Title: Ubiquitinated proteins labelled by BirA-TRIM2 versus BirA alone in human HEK293T cells without proteasome inhibition

TRIM2 is a RING-type E3 ubiquitin ligase that is highly expressed in Purkinje neurons. Here HEK293T cells co-expressed biotin-acceptor-tagged ubiquitin (AviTag-Ub) with either BirA fused to TRIM2 or BirA alone. Ubiquitin conjugated near the ligase is biotinylated, and biotinylated proteins were captured on streptavidin beads. Proteins enriched with the TRIM2 fusion are candidate TRIM2 substrates or close partners.

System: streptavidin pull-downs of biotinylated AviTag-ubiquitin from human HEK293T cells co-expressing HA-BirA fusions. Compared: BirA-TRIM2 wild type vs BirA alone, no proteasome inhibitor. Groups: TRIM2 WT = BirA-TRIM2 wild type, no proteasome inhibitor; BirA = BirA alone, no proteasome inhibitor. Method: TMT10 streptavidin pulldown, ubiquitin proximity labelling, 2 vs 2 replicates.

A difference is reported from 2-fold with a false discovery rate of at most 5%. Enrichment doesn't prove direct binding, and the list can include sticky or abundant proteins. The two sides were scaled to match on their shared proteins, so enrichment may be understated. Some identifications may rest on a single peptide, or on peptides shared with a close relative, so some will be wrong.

Of 4439 proteins compared, 37 were enriched.

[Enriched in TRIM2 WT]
gene name,protein name,fold
TRIM2,Tripartite motif-containing protein 2,8.7×
TSSC1,Protein TSSC1,5.7×
PLD3,5'-3' exonuclease PLD3,4.8×
IDH3B,Isocitrate dehydrogenase,3.8×
TNKS2,Poly [ADP-ribose] polymerase tankyrase-2,3.4×
PPP1R12A,Protein phosphatase 1 regulatory subunit 12A,3.3×
PRTFDC1,Phosphoribosyltransferase domain-containing protein 1,3.2×
MINDY3,Ubiquitin carboxyl-terminal hydrolase MINDY-3,3.1×
GGPS1,Geranylgeranyl pyrophosphate synthase,2.8×
MFAP3L,Microfi brillar-associated protein 3-like,2.8×
NOMO1,Nodal modulator 1,2.5×
A0A0U1RQM0,PCNA-associated factor,2.5×
RABEP2,Rab GTPase-binding effector protein 2,2.3×
PTTG1IP,Pituitary tumor-transforming gene 1 protein-interacting protein,2.3×
GSTO1,Glutathione S-transferase omega-1,2.3×
POT1,"POT1 protection of telomeres 1 homolog (S. pombe), isoform CRA_a",2.3×
UBAC1,Ubiquitin-associated domain-containing protein 1,2.2×
MIB1,E3 ubiquitin-protein ligase MIB1,2.2×
RPRD1A,Regulation of nuclear pre-mRNA domain-containing protein 1A,2.2×
TMEM106B,Transmembrane protein 106B,2.2×
ITM2B,Integral membrane protein 2B,2.2×
UBXN8,UBX domain-containing protein 8,2.2×
SLC20A1,Sodium-dependent phosphate transporter 1,2.1×
YARS1,"Tyrosine--tRNA ligase, cytoplasmic",2.1×
GINM1,Glycoprotein integral membrane protein 1,2.1×
PIP5K1A,Phosphatidylinositol 4-phosphate 5-kinase type-1 alpha,2.1×
ITM2C,Integral membrane protein 2C,2.1×
USP5,Ubiquitin carboxyl-terminal hydrolase 5,2.1×
CALCOCO2,Calcium-binding and coiled-coil domain-containing protein 2,2.1×
PLSCR1,Phospholipid scramblase 1,2×
AMOTL1,Angiomotin-like protein 1,2×
PIP5K1C,Phosphatidylinositol 4-phosphate 5-kinase type-1 gamma,2×
MAP3K1,Mitogen-activated protein kinase kinase kinase 1,2×
RNF19B,E3 ubiquitin-protein ligase RNF19B,2×
NCR3LG1,Natural cytotoxicity triggering receptor 3 ligand 1,2×
CHIC2,Cysteine-rich hydrophobic domain-containing protein 2,2×
TMEM59,Transmembrane protein 59,2×

TRIM2 itself ranks near the top, consistent with autoubiquitination of the bait. Several enriched proteins are membrane proteins of the secretory and endolysosomal route, including TMEM106B, PLD3, ITM2B, ITM2C and GINM1. A streptavidin capture of this kind also recovers proteins bound to ubiquitinated targets, so not every enriched protein need be a direct substrate.